# 12-Hydroxylauric acid

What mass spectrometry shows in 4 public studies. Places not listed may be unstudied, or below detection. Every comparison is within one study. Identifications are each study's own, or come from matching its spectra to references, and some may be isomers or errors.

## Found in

- urine (Rattus norvegicus) — 1 study
- cerebral cortex (Rattus norvegicus) — 1 study

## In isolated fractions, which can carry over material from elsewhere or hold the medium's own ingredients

- cultured cells, culture medium (Acutalibacter muris) — 1 study
- cultured cells, culture medium (Akkermansia muciniphila) — 1 study
- cultured cells, culture medium (Bacteroides caecimuris) — 1 study
- cultured cells, culture medium (Bifidobacterium animalis) — 1 study
- cultured cells, culture medium (Blautia coccoides) — 1 study
- cultured cells, culture medium (Clostridium innocuum) — 1 study
- cultured cells, culture medium (Enterocloster clostridioformis) — 1 study
- cultured cells, culture medium (Enterococcus faecalis) — 1 study
- cultured cells, culture medium (Escherichia coli) — 1 study
- cultured cells, culture medium (Flavonifractor plautii) — 1 study
- cultured cells, culture medium (Limosilactobacillus reuteri) — 1 study
- cultured cells, culture medium (Muribaculum intestinale) — 1 study
- cultured cells, culture medium (Turicimonas muris) — 1 study

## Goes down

- Clostridium innocuum culture vs uninoculated medium — culture supernatant of Clostridium innocuum grown anaerobically in modified BHI broth vs uninoculated modified BHI broth processed like culture supernatants — 1.6-fold (n=4)
- Bacteroides caecimuris culture vs uninoculated medium — culture supernatant of Bacteroides caecimuris grown anaerobically in modified BHI broth vs uninoculated modified BHI broth processed like culture supernatants — 7.3-fold (n=4)
- Muribaculum intestinale culture vs uninoculated medium — culture supernatant of Muribaculum intestinale grown anaerobically in modified BHI broth vs uninoculated modified BHI broth processed like culture supernatants — 4.6-fold (n=4)
- Flavonifractor plautii culture vs uninoculated medium — culture supernatant of Flavonifractor plautii grown anaerobically in modified BHI broth vs uninoculated modified BHI broth processed like culture supernatants — 5.5-fold (n=4)